# Equus caballus Vesicle associated membrane protein 5 (VAMP5)

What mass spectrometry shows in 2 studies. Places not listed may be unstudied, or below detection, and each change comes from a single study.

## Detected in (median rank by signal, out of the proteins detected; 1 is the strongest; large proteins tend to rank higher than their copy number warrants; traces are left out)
myofibroblasts | #1800 of 3200 (1 study)
deep digital flexor tendon | #2500 of 3900 (1 study)
common digital extensor tendon | #2500 of 3800 (1 study)
superficial digital flexor tendon | #2900 of 4600 (1 study)